## Sus scrofa LMF1, Lipase maturation factor

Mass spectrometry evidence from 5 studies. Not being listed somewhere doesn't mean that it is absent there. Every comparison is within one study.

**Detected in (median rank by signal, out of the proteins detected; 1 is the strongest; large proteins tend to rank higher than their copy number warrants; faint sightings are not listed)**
- pancreas [#2600 of 6500 (2 studies, 2500 to 2800)]
- anterior pituitary cells [#2700 of 6400 (1 study)]
- liver [#3900 of 5600 (1 study)]

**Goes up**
- 6 months vs 0 months old, large-body Lijiang pigs, in longissimus dorsi muscle of large-body Lijiang pigs: 3.7-fold (n=3)
- 6 months vs 0 months old, small-body Lijiang pigs, in longissimus dorsi muscle of small-body Lijiang pigs: 2.7-fold (n=3)